## Four and a half LIM domains 3 (Fhl3), Rattus norvegicus

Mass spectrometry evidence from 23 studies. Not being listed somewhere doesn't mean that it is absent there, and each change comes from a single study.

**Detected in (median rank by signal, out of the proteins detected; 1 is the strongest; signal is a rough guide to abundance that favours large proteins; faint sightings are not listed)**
skeletal muscle	rank 440 of 3400 (1 study)
plantaris muscle	rank 470 of 1100 (1 study)
glomerulus	rank 1300 of 6200 (1 study)
bone marrow mesenchymal stromal cells	rank 2000 of 7300 (1 study)
NR8383 cells	rank 1900 of 6000 (1 study)
cardiomyocytes	rank 1700 of 4700 (2 studies, 1200 to 2300)
kidney tubules	rank 2000 of 5900 (1 study)
heart left ventricle	rank 1600 of 3300 (2 studies, 1400 to 1800)
kidney	rank 2200 of 6500 (2 studies, 1900 to 2600)
heart	rank 2000 of 4600 (5 studies, 1500 to 2300)
lung	rank 3000 of 7600 (2 studies, 2600 to 3400)
heart primordium	rank 3400 of 7200 (1 study)
thymus	rank 2500 of 3800 (1 study)
primitive heart tube	rank 3600 of 7100 (1 study)
testis	rank 3200 of 5600 (1 study)
right ventricle	rank 3700 of 5300 (1 study)

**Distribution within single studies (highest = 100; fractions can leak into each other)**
skeletal muscle 100, kidney 10, lung 9, testis 7

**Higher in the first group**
NHE6 knockout vs wild type, in hippocampus of 8.5-month-old male rats: 1.5× (n=7)
3 days of differentiation vs undifferentiated myoblasts, in membrane-enriched fraction of rat L6 myoblast cell line differentiated into myotubes: 2.1× (n=3)
7-day myotubes vs undifferentiated myoblasts, in membrane-enriched fraction of rat L6 myoblast cell line differentiated into myotubes: 2.2× (n=3)
Tbx18 transduction vs GFP transduction, in neonatal rat ventricular myocytes in culture: 1.6× (n=5)

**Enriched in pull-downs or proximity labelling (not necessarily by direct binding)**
Cypher-BioID2 pull-down vs BioID2 alone, in streptavidin pull-downs of biotinylated proteins from neonatal rat ventricular cardiomyocytes expressing BioID2: 5.1× (n=3)

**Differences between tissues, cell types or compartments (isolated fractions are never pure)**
leg muscle vs kidney, in Rattus norvegicus: 11× higher (n=4)